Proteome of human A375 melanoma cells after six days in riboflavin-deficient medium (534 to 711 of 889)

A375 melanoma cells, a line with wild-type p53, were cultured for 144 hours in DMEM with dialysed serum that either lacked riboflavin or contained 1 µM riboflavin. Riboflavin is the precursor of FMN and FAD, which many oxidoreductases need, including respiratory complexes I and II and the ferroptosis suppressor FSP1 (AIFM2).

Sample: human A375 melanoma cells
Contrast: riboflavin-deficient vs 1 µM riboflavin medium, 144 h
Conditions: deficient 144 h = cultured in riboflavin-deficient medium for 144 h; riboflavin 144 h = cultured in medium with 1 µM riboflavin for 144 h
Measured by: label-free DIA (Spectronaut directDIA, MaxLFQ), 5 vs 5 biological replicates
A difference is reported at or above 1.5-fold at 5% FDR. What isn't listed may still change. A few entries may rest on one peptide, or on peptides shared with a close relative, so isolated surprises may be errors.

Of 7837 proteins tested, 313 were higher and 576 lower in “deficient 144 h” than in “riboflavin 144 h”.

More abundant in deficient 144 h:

| gene | accession | description | fold | consistent replicates | q |
| --- | --- | --- | --- | --- | --- |
| ALG1 | Q9BT22 | Chitobiosyldiphosphodolichol beta-mannosyltransferase | 1.6x | 5/5 | 3e-06 |
| SLC6A6 | P31641 | Sodium- and chloride-dependent taurine transporter | 1.6x | 5/5 | 8e-05 |
| REEP2 | Q9BRK0 | Receptor expression-enhancing protein 2 | 1.6x | 5/5 | 2e-06 |
| PIR | O00625 | Pirin | 1.6x | 5/5 | 6e-06 |
| PHYH | O14832 | Phytanoyl-CoA dioxygenase, peroxisomal | 1.6x | 5/5 | 0.008 |
| TXN | P10599 | Thioredoxin | 1.6x | 5/5 | 0.003 |
| RNF5 | Q99942 | E3 ubiquitin-protein ligase RNF5 | 1.6x | 5/5 | 4e-05 |
| ALG3 | Q92685 | Dol-P-Man:Man(5)GlcNAc(2)-PP-Dol alpha-1,3-mannosyltransferase | 1.6x | 5/5 | 0.002 |
| TMEM109 | Q9BVC6 | Voltage-gated monoatomic cation channel TMEM109 | 1.6x | 5/5 | 0.001 |
| F11R | Q9Y624 | Junctional adhesion molecule A | 1.6x | 5/5 | 0.004 |
| SLC38A9 | Q8NBW4 | Neutral amino acid transporter 9 | 1.6x | 4/4 | 0.001 |
| ARMCX3 | Q9UH62 | Armadillo repeat-containing X-linked protein 3 | 1.6x | 5/5 | 2e-06 |
| CHMP4C | Q96CF2 | Charged multivesicular body protein 4c | 1.6x | 5/5 | 0.004 |
| RPL34 | P49207 | Large ribosomal subunit protein eL34 | 1.6x | 5/5 | 0.002 |
| RPLP2 | P05387 | Large ribosomal subunit protein P2 | 1.6x | 5/5 | 0.01 |
| COQ8A | Q8NI60 | Atypical kinase COQ8A, mitochondrial | 1.6x | 5/5 | 3e-05 |
| CAPG | P40121 | Macrophage-capping protein | 1.6x | 5/5 | 3e-06 |
| PFKFB4 | Q16877 | 6-phosphofructo-2-kinase/fructose-2,6-bisphosphatase 4 | 1.6x | 5/5 | 1e-05 |
| HM13 | Q8TCT9 | Signal peptide peptidase | 1.6x | 5/5 | 2e-05 |
| NUDT18 | Q6ZVK8 | 8-oxo-dGDP phosphatase NUDT18 | 1.6x | 5/5 | 0.004 |
| HTATIP2 | Q9BUP3 | Protein HTATIP2 | 1.6x | 5/5 | 5e-05 |
| PPME1 | Q9Y570 | Protein phosphatase methylesterase 1 | 1.6x | 5/5 | 0.0007 |
| CCDC137 | Q6PK04 | Coiled-coil domain-containing protein 137 | 1.6x | 5/5 | 0.0002 |
| FBXO22 | Q8NEZ5 | F-box only protein 22 | 1.6x | 5/5 | 4e-06 |
| PSEN2 | P49810 | Presenilin-2 | 1.6x | 5/5 | 0.002 |
| AKR1B1 | P15121 | Aldo-keto reductase family 1 member B1 | 1.6x | 5/5 | 2e-05 |
| TAX1BP1 | Q86VP1 | Tax1-binding protein 1 | 1.5x | 5/5 | 9e-05 |
| RUNX1 | Q01196 | Runt-related transcription factor 1 | 1.5x | 5/5 | 2e-05 |
| SLC25A30 | Q5SVS4 | Kidney mitochondrial carrier protein 1 | 1.5x | 5/5 | 0.0007 |
| YTHDC1 | Q96MU7 | YTH domain-containing protein 1 | 1.5x | 5/5 | 0.004 |
| ACSM2A/ACSM2B | Q08AH3 | Acyl-coenzyme A synthetase ACSM2A, mitochondrial | 1.5x | 5/5 | 0.007 |
| ABHD6 | Q9BV23 | Monoacylglycerol lipase ABHD6 | 1.5x | 5/5 | 5e-05 |
| IKBIP | Q70UQ0 | Inhibitor of nuclear factor kappa-B kinase-interacting protein | 1.5x | 5/5 | 0.003 |
| DHRS3 | O75911 | Short-chain dehydrogenase/reductase 3 | 1.5x | 5/5 | 5e-07 |
| BTD | P43251 | Biotinidase | 1.5x | 5/5 | 4e-05 |
| KLF5 | Q13887 | Krueppel-like factor 5 | 1.5x | 5/5 | 0.02 |
| C11orf68 | Q9H3H3 | UPF0696 protein C11orf68 | 1.5x | 5/5 | 0.0001 |
| ZFPM1 | Q8IX07 | Zinc finger protein ZFPM1 | 1.5x | 5/5 | 0.009 |
| TMUB2 | Q71RG4 | Transmembrane and ubiquitin-like domain-containing protein 2 | 1.5x | 5/5 | 1e-05 |
| PUSL1 | Q8N0Z8 | tRNA pseudouridine synthase-like 1 | 1.5x | 5/5 | 0.01 |
| H2AC21 | Q8IUE6 | Histone H2A type 2-B | 1.5x | 5/5 | 0.01 |
| P4HA2 | O15460 | Prolyl 4-hydroxylase subunit alpha-2 | 1.5x | 5/5 | 5e-07 |
| HPRT1 | P00492 | Hypoxanthine-guanine phosphoribosyltransferase | 1.5x | 5/5 | 0.0001 |
| FUS | P35637 | RNA-binding protein FUS | 1.5x | 5/5 | 0.008 |
| DDX56 | Q9NY93 | Probable ATP-dependent RNA helicase DDX56 | 1.5x | 5/5 | 0.0009 |
| ENO2 | P09104 | Gamma-enolase | 1.5x | 5/5 | 0.0003 |
| TNFRSF10B | O14763 | Tumor necrosis factor receptor superfamily member 10B | 1.5x | 5/5 | 0.006 |
| RHOB | P62745 | Rho-related GTP-binding protein RhoB | 1.5x | 5/5 | 0.01 |
| ADGRV1 | Q8WXG9 | Adhesion G-protein coupled receptor V1 | 1.5x | 5/5 | 0.005 |
| SLC17A5 | Q9NRA2 | Sialin | 1.5x | 5/5 | 0.0008 |
| C6orf136 | Q5SQH8 | Uncharacterized protein C6orf136 | 1.5x | 5/5 | 0.004 |
| GBE1 | Q04446 | 1,4-alpha-glucan-branching enzyme | 1.5x | 5/5 | 9e-06 |
| TMEM11 | P17152 | Transmembrane protein 11, mitochondrial | 1.5x | 5/5 | 6e-05 |
| ERMP1 | Q7Z2K6 | Endoplasmic reticulum metallopeptidase 1 | 1.5x | 5/5 | 1e-05 |
| HIGD2A | Q9BW72 | HIG1 domain family member 2A, mitochondrial | 1.5x | 5/5 | 0.0005 |
| PTGR1 | Q14914 | Prostaglandin reductase 1 | 1.5x | 5/5 | 4e-06 |
| CMAS | Q8NFW8 | N-acylneuraminate cytidylyltransferase | 1.5x | 5/5 | 2e-06 |
| NKRF | O15226 | NF-kappa-B-repressing factor | 1.5x | 5/5 | 0.0004 |
| ITPRIP | Q8IWB1 | Inositol 1,4,5-trisphosphate receptor-interacting protein | 1.5x | 5/5 | 3e-06 |
| CPPED1 | Q9BRF8 | Serine/threonine-protein phosphatase CPPED1 | 1.5x | 5/5 | 0.0001 |
| NADSYN1 | Q6IA69 | Glutamine-dependent NAD(+) synthetase | 1.5x | 5/5 | 8e-05 |
| SLC37A2 | Q8TED4 | Glucose-6-phosphate exchanger SLC37A2 | 1.5x | 5/5 | 2e-05 |
| RPS8 | P62241 | Small ribosomal subunit protein eS8 | 1.5x | 5/5 | 0.004 |
| THEMIS2 | Q5TEJ8 | Protein THEMIS2 | 1.5x | 5/5 | 0.002 |
| CEBPZ | Q03701 | CCAAT/enhancer-binding protein zeta | 1.5x | 5/5 | 0.0002 |
| SDHAF1 | A6NFY7 | Succinate dehydrogenase assembly factor 1, mitochondrial | 1.5x | 5/5 | 0.004 |
| PISD | Q9UG56 | Phosphatidylserine decarboxylase proenzyme, mitochondrial | 1.5x | 5/5 | 8e-06 |
| TRIM4 | Q9C037 | E3 ubiquitin-protein ligase TRIM4 | 1.5x | 5/5 | 2e-05 |
| SDSL | Q96GA7 | Serine dehydratase-like | 1.5x | 5/5 | 6e-06 |
| CUTC | Q9NTM9 | Copper homeostasis protein cutC homolog | 1.5x | 5/5 | 0.0002 |
| ERLIN2 | O94905 | Erlin-2 | 1.5x | 5/5 | 2e-06 |
| TMEM147 | Q9BVK8 | BOS complex subunit TMEM147 | 1.5x | 5/5 | 0.02 |
| HMSD | A8MTL9 | Serpin-like protein HMSD | 1.5x | 5/5 | 0.02 |
| MKKS | Q9HB66 | Alternative protein MKKS | 1.5x | 5/5 | 2e-05 |
| PTGES2 | Q9H7Z7 | Prostaglandin E synthase 2 | 1.5x | 5/5 | 2e-05 |
| GLA | P06280 | Alpha-galactosidase A | 1.5x | 5/5 | 0.0001 |

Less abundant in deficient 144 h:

| gene | accession | protein | fold | consistent replicates | q |
| --- | --- | --- | --- | --- | --- |
| GPD2 | P43304 | Glycerol-3-phosphate dehydrogenase, mitochondrial | 1.9x | 5/5 | 4e-07 |
| ITPRID2 | P28290 | Protein ITPRID2 | 1.9x | 5/5 | 4e-07 |
| NOP53 | Q9NZM5 | Ribosome biogenesis protein NOP53 | 1.9x | 5/5 | 4e-06 |
| COX7C | P15954 | Cytochrome c oxidase subunit 7C, mitochondrial | 1.9x | 5/5 | 0.002 |
| CIP2A | Q8TCG1 | Protein CIP2A | 1.9x | 5/5 | 8e-07 |
| SHCBP1 | Q8NEM2 | SHC SH2 domain-binding protein 1 | 1.9x | 5/5 | 0.0005 |
| OBSL1 | O75147 | Obscurin-like protein 1 | 1.9x | 5/5 | 9e-08 |
| COL9A3 | Q14050 | Collagen alpha-3(IX) chain | 1.9x | 5/5 | 0.003 |
| PCMTD2 | Q9NV79 | Protein-L-isoaspartate O-methyltransferase domain-containing protein 2 | 1.9x | 4/4 | 2e-05 |
| SVBP | Q8N300 | Small vasohibin-binding protein | 1.9x | 4/4 | 0.03 |
| SREBF1 | P36956 | Sterol regulatory element-binding protein 1 | 1.9x | 5/5 | 2e-05 |
| KIF21B | O75037 | Kinesin-like protein KIF21B | 1.9x | 5/5 | 0.001 |
| ACADVL | P49748 | Very long-chain specific acyl-CoA dehydrogenase, mitochondrial | 1.9x | 5/5 | 1e-06 |
| MARCKS | P29966 | Myristoylated alanine-rich C-kinase substrate | 1.9x | 5/5 | 0.0003 |
| PI4K2B | Q8TCG2 | Phosphatidylinositol 4-kinase type 2-beta | 1.9x | 3/3 | 0.005 |
| PYROXD2 | Q8N2H3 | Pyridine nucleotide-disulfide oxidoreductase domain-containing protein 2 | 1.9x | 4/4 | 0.0005 |
| MAPK10 | P53779 | Mitogen-activated protein kinase 10 | 1.9x | 4/4 | 0.04 |
| HLA-DQA1 | P01909 | HLA class II histocompatibility antigen, DQ alpha 1 chain | 1.9x | 5/5 | 0.003 |
| ZNF407 | Q9C0G0 | Zinc finger protein 407 | 1.8x | 2/2 | 0.01 |
| LAMB1 | P07942 | Laminin subunit beta-1 | 1.8x | 5/5 | 0.0005 |
| PHLPP1 | O60346 | PH domain leucine-rich repeat-containing protein phosphatase 1 | 1.8x | 2/2 | 0.04 |
| MASTL | Q96GX5 | Serine/threonine-protein kinase greatwall | 1.8x | 3/3 | 0.008 |
| CLMN | Q96JQ2 | Calmin | 1.8x | 5/5 | 6e-07 |
| GABARAPL2 | P60520 | Gamma-aminobutyric acid receptor-associated protein-like 2 | 1.8x | 5/5 | 2e-06 |
| CNTRL | Q7Z7A1 | Centriolin | 1.8x | 2/2 | 0.0007 |
| TFAP2C | Q92754 | Transcription factor AP-2 gamma | 1.8x | 5/5 | 9e-07 |
| KIFC3 | Q9BVG8 | Kinesin-like protein KIFC3 | 1.8x | 5/5 | 4e-06 |
| DCAF16 | Q9NXF7 | DDB1- and CUL4-associated factor 16 | 1.8x | 5/5 | 0.0005 |
| KIF14 | Q15058 | Kinesin-like protein KIF14 | 1.8x | 5/5 | 6e-06 |
| SPRY4 | Q9C004 | Protein sprouty homolog 4 | 1.8x | 5/5 | 2e-07 |
| DTX3L | Q8TDB6 | E3 ubiquitin-protein ligase DTX3L | 1.8x | 5/5 | 5e-07 |
| CDCA3 | Q99618 | Cell division cycle-associated protein 3 | 1.8x | 3/3 | 0.003 |
| PTPRF | P10586 | Receptor-type tyrosine-protein phosphatase F | 1.8x | 4/4 | 0.0002 |
| SPC25 | Q9HBM1 | Kinetochore protein Spc25 | 1.8x | 5/5 | 1e-05 |
| FHL1 | Q13642 | Four and a half LIM domains protein 1 | 1.8x | 5/5 | 0.0002 |
| SMARCA1 | P28370 | SWI/SNF-related matrix-associated actin-dependent regulator of chromatin subfamily A member 1 | 1.8x | 5/5 | 9e-07 |
| B4GALNT1 | Q00973 | Beta-1,4 N-acetylgalactosaminyltransferase 1 | 1.8x | 5/5 | 0.001 |
| PTK7 | Q13308 | Inactive tyrosine-protein kinase 7 | 1.8x | 5/5 | 1e-06 |
| PRKD3 | O94806 | Serine/threonine-protein kinase D3 | 1.8x | 5/5 | 0.001 |
| ZNF184 | Q99676 | Zinc finger protein 184 | 1.8x | 2/2 | 0.02 |
| SMTN | P53814 | Smoothelin | 1.8x | 5/5 | 1e-05 |
| UGCG | Q16739 | Ceramide glucosyltransferase | 1.8x | 5/5 | 3e-05 |
| MNAT1 | P51948 | CDK-activating kinase assembly factor MAT1 | 1.8x | 5/5 | 2e-05 |
| TANC2 | Q9HCD6 | Protein TANC2 | 1.8x | 5/5 | 3e-07 |
| AMOT | Q4VCS5 | Angiomotin | 1.8x | 5/5 | 3e-06 |
| IFIT1 | P09914 | Antiviral innate immune response effector IFIT1 | 1.8x | 5/5 | 0.0002 |
| HMG20B | Q9P0W2 | SWI/SNF-related matrix-associated actin-dependent regulator of chromatin subfamily E member 1-related | 1.8x | 5/5 | 0.0001 |
| UBE2S | Q16763 | Ubiquitin-conjugating enzyme E2 S | 1.8x | 5/5 | 6e-05 |
| SOX5 | P35711 | Transcription factor SOX-5 | 1.8x | 5/5 | 5e-05 |
| ZNF608 | Q9ULD9 | Zinc finger protein 608 | 1.8x | 2/2 | 0.004 |
| DHCR24 | Q15392 | Delta(24)-sterol reductase | 1.8x | 5/5 | 4e-05 |
| NSD2 | O96028 | Histone-lysine N-methyltransferase NSD2 | 1.8x | 5/5 | 0.003 |
| CENPN | Q96H22 | Centromere protein N | 1.8x | 2/2 | 0.007 |
| DYNC2I2 | Q96EX3 | Cytoplasmic dynein 2 intermediate chain 2 | 1.8x | 5/5 | 6e-05 |
| CDCA5 | Q96FF9 | Sororin | 1.8x | 5/5 | 0.0008 |
| GTPBP2 | Q9BX10 | GTP-binding protein 2 | 1.8x | 5/5 | 0.0001 |
| SYT1 | P21579 | Synaptotagmin-1 | 1.8x | 5/5 | 0.0004 |
| SHROOM3 | Q8TF72 | Protein Shroom3 | 1.8x | 3/3 | 0.002 |
| ZFAND5 | O76080 | AN1-type zinc finger protein 5 | 1.8x | 5/5 | 1e-05 |
| TSPAN14 | Q8NG11 | Tetraspanin-14 | 1.8x | 5/5 | 3e-05 |
| NFIB | O00712 | Nuclear factor 1 B-type | 1.8x | 5/5 | 0.0001 |
| UBL7 | Q96S82 | Ubiquitin-like protein 7 | 1.8x | 5/5 | 0.0007 |
| IFITM3 | Q01628 | Interferon-induced transmembrane protein 3 | 1.8x | 5/5 | 0.003 |
| E2F7 | Q96AV8 | Transcription factor E2F7 | 1.8x | 3/3 | 0.02 |
| PIAS1 | O75925 | E3 SUMO-protein ligase PIAS1 | 1.8x | 5/5 | 0.0002 |
| CEP192 | Q8TEP8 | Centrosomal protein of 192 kDa | 1.8x | 3/3 | 0.005 |
| ENG | P17813 | Endoglin | 1.8x | 5/5 | 0.0002 |
| MTCL2 | O94964 | Microtubule cross-linking factor 2 | 1.8x | 5/5 | 1e-06 |
| FBN1 | P35555 | Fibrillin-1 | 1.8x | 3/3 | 0.02 |
| NCAM1 | P13591 | Neural cell adhesion molecule 1 | 1.8x | 4/4 | 0.01 |
| COL6A1 | P12109 | Collagen alpha-1(VI) chain | 1.8x | 5/5 | 4e-07 |
| CCDC77 | Q9BR77 | Coiled-coil domain-containing protein 77 | 1.8x | 5/5 | 0.0002 |
| SSX2 | Q16385 | Protein SSX2 | 1.8x | 5/5 | 0.01 |
| ABCA1 | O95477 | Phospholipid-transporting ATPase ABCA1 | 1.7x | 3/3 | 0.0009 |
| UQCC3 | Q6UW78 | Ubiquinol-cytochrome-c reductase complex assembly factor 3 | 1.7x | 5/5 | 5e-05 |
| CDC45 | O75419 | Cell division control protein 45 homolog | 1.7x | 5/5 | 6e-05 |
| GAS7 | O60861 | Growth arrest-specific protein 7 | 1.7x | 5/5 | 0.001 |
| TRIM23 | P36406 | E3 ubiquitin-protein ligase TRIM23 | 1.7x | 5/5 | 0.005 |
| PHLDB2 | Q86SQ0 | Pleckstrin homology-like domain family B member 2 | 1.7x | 5/5 | 8e-07 |
| COA6 | Q5JTJ3 | Cytochrome c oxidase assembly factor 6 homolog | 1.7x | 5/5 | 0.0001 |
| TGFB1I1 | O43294 | Transforming growth factor beta-1-induced transcript 1 protein | 1.7x | 5/5 | 0.0003 |
| IQGAP3 | Q86VI3 | Ras GTPase-activating-like protein IQGAP3 | 1.7x | 5/5 | 7e-08 |
| FCHSD2 | O94868 | F-BAR and double SH3 domains protein 2 | 1.7x | 4/4 | 0.0002 |
| CRACD | Q6ZU35 | Capping protein-inhibiting regulator of actin dynamics | 1.7x | 4/4 | 0.004 |
| CTHRC1 | Q96CG8 | Collagen triple helix repeat-containing protein 1 | 1.7x | 5/5 | 4e-05 |
| DNMT1 | P26358 | DNA (cytosine-5)-methyltransferase 1 | 1.7x | 5/5 | 3e-07 |
| CDK14 | O94921 | Cyclin-dependent kinase 14 | 1.7x | 5/5 | 0.002 |
| CYB5R4 | Q7L1T6 | Cytochrome b5 reductase 4 | 1.7x | 4/4 | 0.002 |
| MVK | Q03426 | Mevalonate kinase | 1.7x | 5/5 | 2e-06 |
| ZNF658B/ZNF658 | Q4V348 | Zinc finger protein 658B | 1.7x | 4/4 | 0.03 |
| SLC2A6 | Q9UGQ3 | Solute carrier family 2, facilitated glucose transporter member 6 | 1.7x | 3/3 | 0.0008 |
| EPB41L5 | Q9HCM4 | Band 4.1-like protein 5 | 1.7x | 5/5 | 0.006 |
| DIXDC1 | Q155Q3 | Dixin | 1.7x | 3/3 | 0.008 |
| GNG2 | P59768 | Guanine nucleotide-binding protein G(I)/G(S)/G(O) subunit gamma-2 | 1.7x | 4/5 | 0.03 |
| AIF1L | Q9BQI0 | Allograft inflammatory factor 1-like | 1.7x | 4/4 | 0.002 |
| BCAM | P50895 | Basal cell adhesion molecule | 1.7x | 3/3 | 0.005 |
| MAP2K6 | P52564 | Dual specificity mitogen-activated protein kinase kinase 6 | 1.7x | 5/5 | 9e-07 |
| KIF15 | Q9NS87 | Kinesin-like protein KIF15 | 1.7x | 5/5 | 3e-06 |
| IQGAP2 | Q13576 | Ras GTPase-activating-like protein IQGAP2 | 1.7x | 5/5 | 0.01 |
| RMI2 | Q96E14 | RecQ-mediated genome instability protein 2 | 1.7x | 5/5 | 0.0006 |
| CA5B | Q9Y2D0 | Carbonic anhydrase 5B, mitochondrial | 1.7x | 5/5 | 4e-06 |
| SHQ1 | Q6PI26 | Protein SHQ1 homolog | 1.7x | 4/4 | 0.003 |